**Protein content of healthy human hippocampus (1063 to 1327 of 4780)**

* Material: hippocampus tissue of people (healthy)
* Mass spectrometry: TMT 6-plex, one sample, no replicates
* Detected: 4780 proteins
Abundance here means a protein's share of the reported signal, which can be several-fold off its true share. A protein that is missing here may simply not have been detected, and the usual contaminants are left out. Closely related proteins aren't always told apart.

Rank,Gene,Name,Abundance (%)
1063,UPF1,Regulator of nonsense transcripts 1,0.02
1064,CMAS,N-acylneuraminate cytidylyltransferase,0.02
1065,LIN7A,Protein lin-7 homolog A,0.02
1066,ELOC,Elongin-C,0.02
1067,RAB3GAP1,Rab3 GTPase-activating protein catalytic subunit,0.02
1068,CAT,Catalase,0.02
1069,LAMB2,Laminin subunit beta-2,0.02
1070,ABCE1,ATP-binding cassette sub-family E member 1,0.02
1071,PDXP,Chronophin,0.02
1072,RANGAP1,Ran GTPase-activating protein 1,0.02
1073,NFS1,Cysteine desulfurase,0.02
1074,POR,NADPH--cytochrome P450 reductase,0.02
1075,PPM1E,Protein phosphatase 1E,0.02
1076,CUL1,Cullin-1,0.02
1077,ARPC4,Actin-related protein 2/3 complex subunit 4,0.02
1078,CTSB,Cathepsin B,0.02
1079,ATP5F1E,"ATP synthase F(1) complex subunit epsilon, mitochondrial",0.02
1080,ARFGAP1,ADP-ribosylation factor GTPase-activating protein 1,0.02
1081,APP,Amyloid-beta precursor protein,0.02
1082,UBE2M,NEDD8-conjugating enzyme Ubc12,0.02
1083,ACADSB,"Short/branched chain specific acyl-CoA dehydrogenase, mitochondrial",0.02
1084,PITHD1,PITH domain-containing protein 1,0.02
1085,BRK1,Protein BRICK1,0.02
1086,CHCHD6,MICOS complex subunit MIC25,0.019
1087,CD81,CD81 antigen,0.019
1088,PARP1,Poly [ADP-ribose] polymerase 1,0.019
1089,IRGQ,Immunity-related GTPase family Q protein,0.019
1090,CD44,CD44 antigen,0.019
1091,ADIRF,Adipogenesis regulatory factor,0.019
1092,ACOT9,"Acyl-coenzyme A thioesterase 9, mitochondrial",0.019
1093,ARL8A,ADP-ribosylation factor-like protein 8A,0.019
1094,GNAI1,Guanine nucleotide-binding protein G(i) subunit alpha-1,0.019
1095,NAXD,ATP-dependent (S)-NAD(P)H-hydrate dehydratase,0.019
1096,TSFM,"Elongation factor Ts, mitochondrial",0.019
1097,HMOX2,Heme oxygenase 2,0.019
1098,ABLIM2,Actin-binding LIM protein 2,0.019
1099,VGF,Neurosecretory protein VGF,0.019
1100,GNPDA1,Glucosamine-6-phosphate deaminase 1,0.019
1101,LYPLA2,Acyl-protein thioesterase 2,0.019
1102,RTRAF,"RNA transcription, translation and transport factor protein",0.019
1103,HNRNPDL,Heterogeneous nuclear ribonucleoprotein D-like,0.019
1104,ME2,"NAD-dependent malic enzyme, mitochondrial",0.019
1105,UBE2O,(E3-independent) E2 ubiquitin-conjugating enzyme,0.019
1106,NARS1,"Asparagine--tRNA ligase, cytoplasmic",0.019
1107,GNAS,Guanine nucleotide-binding protein G(s) subunit alpha isoforms XLas,0.019
1108,HTT,Huntingtin,0.019
1109,XPO1,Exportin-1,0.019
1110,LARP1,La-related protein 1,0.019
1111,IVD,"Isovaleryl-CoA dehydrogenase, mitochondrial",0.019
1112,CFL2,Cofilin-2,0.019
1113,PSMD4,26S proteasome non-ATPase regulatory subunit 4,0.019
1114,SORD,Sorbitol dehydrogenase,0.019
1115,WBP2,WW domain-binding protein 2,0.019
1116,PPP1R12A,Protein phosphatase 1 regulatory subunit 12A,0.019
1117,OPTN,Optineurin,0.019
1118,NRAS,GTPase NRas,0.019
1119,PIP4K2C,Phosphatidylinositol 5-phosphate 4-kinase type-2 gamma,0.019
1120,CMPK1,UMP-CMP kinase,0.019
1121,EIF5,Eukaryotic translation initiation factor 5,0.019
1122,TSC22D1,TSC22 domain family protein 1,0.019
1123,SPART,Spartin,0.019
1124,CD38,ADP-ribosyl cyclase/cyclic ADP-ribose hydrolase 1,0.019
1125,CNN3,Calponin-3,0.019
1126,PMP2,Myelin P2 protein,0.019
1127,SLC4A4,Electrogenic sodium bicarbonate cotransporter 1,0.019
1128,WNK1,Serine/threonine-protein kinase WNK1,0.019
1129,FGA,Fibrinogen alpha chain,0.019
1130,ELAVL4,ELAV-like protein 4,0.019
1131,SUCLG2,"Succinate--CoA ligase [GDP-forming] subunit beta, mitochondrial",0.019
1132,CAPN2,Calpain-2 catalytic subunit,0.018
1133,ACAA2,"3-ketoacyl-CoA thiolase, mitochondrial",0.018
1134,MAP1S,Microtubule-associated protein 1S,0.018
1135,RCN1,Reticulocalbin-1,0.018
1136,FARP1,"FERM, ARHGEF and pleckstrin domain-containing protein 1",0.018
1137,MAPRE1,Microtubule-associated protein RP/EB family member 1,0.018
1138,SRGAP3,SLIT-ROBO Rho GTPase-activating protein 3,0.018
1139,PSMD6,26S proteasome non-ATPase regulatory subunit 6,0.018
1140,NDUFA5,NADH dehydrogenase [ubiquinone] 1 alpha subcomplex subunit 5,0.018
1141,TIMM9,Mitochondrial import inner membrane translocase subunit Tim9,0.018
1142,ARRB1,Beta-arrestin-1,0.018
1143,RGS14,Regulator of G-protein signaling 14,0.018
1144,RABGGTA,Geranylgeranyl transferase type-2 subunit alpha,0.018
1145,PNP,Purine nucleoside phosphorylase,0.018
1146,REEP5,Receptor expression-enhancing protein 5,0.018
1147,KARS1,Lysine--tRNA ligase,0.018
1148,OGA,Protein O-GlcNAcase,0.018
1149,HP,Haptoglobin,0.018
1150,CDH2,Cadherin-2,0.018
1151,CST3,Cystatin-C,0.018
1152,RPL4,Large ribosomal subunit protein uL4,0.018
1153,TBCD,Tubulin-specific chaperone D,0.018
1154,UFL1,E3 UFM1-protein ligase 1,0.018
1155,EIF3A,Eukaryotic translation initiation factor 3 subunit A,0.018
1156,AMER2,APC membrane recruitment protein 2,0.018
1157,RPL6,Large ribosomal subunit protein eL6,0.018
1158,AP1G1,AP-1 complex subunit gamma-1,0.018
1159,RCN2,Reticulocalbin-2,0.018
1160,SNX6,Sorting nexin-6,0.018
1161,LRSAM1,E3 ubiquitin-protein ligase LRSAM1,0.018
1162,GRIA3,Glutamate receptor 3,0.018
1163,EHD1,EH domain-containing protein 1,0.018
1164,INPP4A,Inositol polyphosphate-4-phosphatase type I A,0.018
1165,CORO1B,Coronin-1B,0.018
1166,DUSP3,Dual specificity protein phosphatase 3,0.018
1167,XPO7,Exportin-7,0.018
1168,DBT,"Lipoamide acyltransferase component of branched-chain alpha-keto acid dehydrogenase complex, mitochondrial",0.018
1169,NDUFA4,Cytochrome c oxidase subunit NDUFA4,0.018
1170,NDUFB3,NADH dehydrogenase [ubiquinone] 1 beta subcomplex subunit 3,0.018
1171,SEC14L2,SEC14-like protein 2,0.018
1172,OCRL,Inositol polyphosphate 5-phosphatase OCRL,0.018
1173,TTC1,Tetratricopeptide repeat protein 1,0.018
1174,TPR,Nucleoprotein TPR,0.018
1175,SORBS2,Sorbin and SH3 domain-containing protein 2,0.018
1176,SGTB,Small glutamine-rich tetratricopeptide repeat-containing protein beta,0.018
1177,RPL10A,Large ribosomal subunit protein uL1,0.018
1178,CAPZA1,F-actin-capping protein subunit alpha-1,0.018
1179,UGGT1,UDP-glucose:glycoprotein glucosyltransferase 1,0.018
1180,PDE1A,"Dual specificity calcium/calmodulin-dependent 3',5'-cyclic nucleotide phosphodiesterase 1A",0.018
1181,FSD1,Fibronectin type III and SPRY domain-containing protein 1,0.018
1182,PLAA,Phospholipase A-2-activating protein,0.018
1183,ECH1,"Delta(3,5)-Delta(2,4)-dienoyl-CoA isomerase, mitochondrial",0.017
1184,DYNC1I1,Cytoplasmic dynein 1 intermediate chain 1,0.017
1185,RAB35,Ras-related protein Rab-35,0.017
1186,RPS6KA2,Ribosomal protein S6 kinase alpha-2,0.017
1187,GCLC,Glutamate--cysteine ligase catalytic subunit,0.017
1188,EPS15,Epidermal growth factor receptor substrate 15,0.017
1189,STOML2,"Stomatin-like protein 2, mitochondrial",0.017
1190,SYNPR,Synaptoporin,0.017
1191,FKBP3,Peptidyl-prolyl cis-trans isomerase FKBP3,0.017
1192,RPS16,Small ribosomal subunit protein uS9,0.017
1193,KIAA1217,Sickle tail protein homolog,0.017
1194,NDUFB4,NADH dehydrogenase [ubiquinone] 1 beta subcomplex subunit 4,0.017
1195,DNAJB2,DnaJ homolog subfamily B member 2,0.017
1196,PLXNB1,Plexin-B1,0.017
1197,IGLC2,Immunoglobulin lambda constant 2,0.017
1198,GNPDA2,Glucosamine-6-phosphate deaminase 2,0.017
1199,GNB5,Guanine nucleotide-binding protein subunit beta-5,0.017
1200,CA4,Carbonic anhydrase 4,0.017
1201,VWA5A,von Willebrand factor A domain-containing protein 5A,0.017
1202,FKBP8,Peptidyl-prolyl cis-trans isomerase FKBP8,0.017
1203,PPIL1,Peptidyl-prolyl cis-trans isomerase-like 1,0.017
1204,SERPINB6,Serpin B6,0.017
1205,UBR4,E3 ubiquitin-protein ligase UBR4,0.017
1206,P0DOX8,Immunoglobulin lambda-1 light chain,0.017
1207,ENDOD1,Endonuclease domain-containing 1 protein,0.017
1208,SLK,STE20-like serine/threonine-protein kinase,0.017
1209,CDC42EP4,Cdc42 effector protein 4,0.017
1210,ACSL6,Long-chain-fatty-acid--CoA ligase 6,0.017
1211,BPNT1,"3'(2'),5'-bisphosphate nucleotidase 1",0.017
1212,ACOT13,Acyl-coenzyme A thioesterase 13,0.017
1213,TMOD1,Tropomodulin-1,0.017
1214,EIF2S1,Eukaryotic translation initiation factor 2 subunit 1,0.017
1215,LIMCH1,LIM and calponin homology domains-containing protein 1,0.017
1216,SLC4A10,Sodium-driven chloride bicarbonate exchanger,0.017
1217,NDRG3,Protein NDRG3,0.017
1218,LARS1,"Leucine--tRNA ligase, cytoplasmic",0.017
1219,PTPRD,Receptor-type tyrosine-protein phosphatase delta,0.017
1220,PSMB7,Proteasome subunit beta type-7,0.017
1221,NCOA7,Nuclear receptor coactivator 7,0.017
1222,IGHG2,Immunoglobulin heavy constant gamma 2,0.017
1223,FKBP1A,Peptidyl-prolyl cis-trans isomerase FKBP1A,0.017
1224,CRK,Adapter molecule crk,0.017
1225,RAPGEF2,Rap guanine nucleotide exchange factor 2,0.017
1226,RABGAP1,Rab GTPase-activating protein 1,0.017
1227,SYT7,Synaptotagmin-7,0.017
1228,HPCAL4,Hippocalcin-like protein 4,0.017
1229,VPS4A,Vacuolar protein sorting-associated protein 4A,0.017
1230,SH3KBP1,SH3 domain-containing kinase-binding protein 1,0.017
1231,MAP2K2,Dual specificity mitogen-activated protein kinase kinase 2,0.017
1232,ACADM,"Medium-chain specific acyl-CoA dehydrogenase, mitochondrial",0.017
1233,IGHM,Immunoglobulin heavy constant mu,0.017
1234,NDUFS4,"NADH dehydrogenase [ubiquinone] iron-sulfur protein 4, mitochondrial",0.017
1235,PALM2AKAP2,PALM2-AKAP2 fusion protein,0.017
1236,CUL5,Cullin-5,0.017
1237,IGKC,Immunoglobulin kappa constant,0.017
1238,NAXE,NAD(P)H-hydrate epimerase,0.017
1239,COMT,Catechol O-methyltransferase,0.017
1240,AMPD2,AMP deaminase 2,0.017
1241,VTA1,Vacuolar protein sorting-associated protein VTA1 homolog,0.017
1242,MYEF2,Myelin expression factor 2,0.017
1243,PPP1R9B,Neurabin-2,0.017
1244,NPM1,Nucleophosmin,0.017
1245,CUL4B,Cullin-4B,0.017
1246,GYG1,Glycogenin-1,0.017
1247,PANK4,4'-phosphopantetheine phosphatase,0.017
1248,TWF2,Twinfilin-2,0.017
1249,GRIN1,"Glutamate receptor ionotropic, NMDA 1",0.017
1250,NPTX1,Neuronal pentraxin-1,0.017
1251,DNAJB1,DnaJ homolog subfamily B member 1,0.017
1252,GSTM1,Glutathione S-transferase Mu 1,0.017
1253,RPS14,Small ribosomal subunit protein uS11,0.017
1254,PDCD6,Programmed cell death protein 6,0.017
1255,DCXR,L-xylulose reductase,0.017
1256,AGK,"Acylglycerol kinase, mitochondrial",0.017
1257,ASAH1,Acid ceramidase,0.017
1258,FN3K,Fructosamine-3-kinase,0.017
1259,RANBP1,Ran-specific GTPase-activating protein,0.017
1260,EIF2AK2,"Interferon-induced, double-stranded RNA-activated protein kinase",0.017
1261,LAMC1,Laminin subunit gamma-1,0.017
1262,KLC2,Kinesin light chain 2,0.016
1263,COPS5,COP9 signalosome complex subunit 5,0.016
1264,FGG,Fibrinogen gamma chain,0.016
1265,MPP2,MAGUK p55 subfamily member 2,0.016
1266,SCGN,Secretagogin,0.016
1267,RPN1,Dolichyl-diphosphooligosaccharide--protein glycosyltransferase subunit 1,0.016
1268,SRGAP2,SLIT-ROBO Rho GTPase-activating protein 2,0.016
1269,IARS1,"Isoleucine--tRNA ligase, cytoplasmic",0.016
1270,RAP1GAP2,Rap1 GTPase-activating protein 2,0.016
1271,THOP1,Thimet oligopeptidase,0.016
1272,NDUFA12,NADH dehydrogenase [ubiquinone] 1 alpha subcomplex subunit 12,0.016
1273,LRRC40,Leucine-rich repeat-containing protein 40,0.016
1274,SNX4,Sorting nexin-4,0.016
1275,GET3,ATPase GET3,0.016
1276,AGAP2,"Arf-GAP with GTPase, ANK repeat and PH domain-containing protein 2",0.016
1277,PPM1A,Protein phosphatase 1A,0.016
1278,TTC7B,Tetratricopeptide repeat protein 7B,0.016
1279,SCAI,Protein SCAI,0.016
1280,PFDN5,Prefoldin subunit 5,0.016
1281,LGI1,Leucine-rich glioma-inactivated protein 1,0.016
1282,MGST3,"Glutathione S-transferase 3, mitochondrial",0.016
1283,NIT2,Omega-amidase NIT2,0.016
1284,CPNE4,Copine-4,0.016
1285,PICALM,Phosphatidylinositol-binding clathrin assembly protein,0.016
1286,DDAH2,Putative hydrolase DDAH2,0.016
1287,SLC12A2,Solute carrier family 12 member 2,0.016
1288,HEBP1,Heme-binding protein 1,0.016
1289,BCAS3,BCAS3 microtubule associated cell migration factor,0.016
1290,BLVRA,Biliverdin reductase A,0.016
1291,ARHGAP21,Rho GTPase-activating protein 21,0.016
1292,COPS6,COP9 signalosome complex subunit 6,0.016
1293,EEF1D,Elongation factor 1-delta,0.016
1294,KYAT3,Kynurenine--oxoglutarate transaminase 3,0.016
1295,CNTNAP2,Contactin-associated protein-like 2,0.016
1296,ASS1,Argininosuccinate synthase,0.016
1297,KIF3B,Kinesin-like protein KIF3B,0.016
1298,ARHGAP35,Rho GTPase-activating protein 35,0.016
1299,OLFM1,Noelin,0.016
1300,DDX39B,Spliceosome RNA helicase DDX39B,0.016
1301,FN3KRP,Ketosamine-3-kinase,0.016
1302,NANS,N-acetylneuraminate-9-phosphate synthase,0.016
1303,RPSA,Small ribosomal subunit protein uS2,0.016
1304,NECTIN1,Nectin-1,0.016
1305,UQCRQ,Cytochrome b-c1 complex subunit 8,0.016
1306,CAMKK1,Calcium/calmodulin-dependent protein kinase kinase 1,0.016
1307,NDUFC2,NADH dehydrogenase [ubiquinone] 1 subunit C2,0.016
1308,ADAM22,Disintegrin and metalloproteinase domain-containing protein 22,0.016
1309,EXOC2,Exocyst complex component 2,0.016
1310,STK24,Serine/threonine-protein kinase 24,0.016
1311,EIF4H,Eukaryotic translation initiation factor 4H,0.016
1312,GLTP,Glycolipid transfer protein,0.016
1313,FUS,RNA-binding protein FUS,0.016
1314,IGBP1,Immunoglobulin-binding protein 1,0.016
1315,FECH,"Ferrochelatase, mitochondrial",0.016
1316,ATAT1,Alpha-tubulin N-acetyltransferase 1,0.016
1317,FAM171B,Protein FAM171B,0.016
1318,INF2,Inverted formin-2,0.016
1319,PPP1R21,Protein phosphatase 1 regulatory subunit 21,0.016
1320,SHMT2,"Serine hydroxymethyltransferase, mitochondrial",0.016
1321,PBXIP1,Pre-B-cell leukemia transcription factor-interacting protein 1,0.016
1322,CUTA,Protein CutA,0.016
1323,PEPD,Xaa-Pro dipeptidase,0.016
1324,DTNA,Dystrobrevin alpha,0.016
1325,RNPEP,Aminopeptidase B,0.016
1326,FERMT2,Fermitin family homolog 2,0.016
1327,CARMIL2,"Capping protein, Arp2/3 and myosin-I linker protein 2",0.016